Title: Mus musculus Ankyrin repeat and SOCS box protein 14 (Asb14)

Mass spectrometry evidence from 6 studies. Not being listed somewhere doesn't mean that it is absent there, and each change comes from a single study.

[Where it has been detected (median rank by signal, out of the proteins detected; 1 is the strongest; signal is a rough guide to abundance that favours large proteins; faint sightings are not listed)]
• urine  #1400 of 2000 (1 study)
• quadriceps muscle  #2300 of 4700 (2 studies, 1600 to 3000)
• gastrocnemius muscle  #2500 of 4700 (2 studies, 1700 to 3200)
• muscle  #2300 of 3500 (1 study)

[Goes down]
• voluntary wheel running vs sedentary, female mice at ZT16 [quadriceps muscle of young mice]: 1.5× (n=3)
• Pkp2 conditional knockout vs control [right ventricle of mice]: 2.3× (n=5)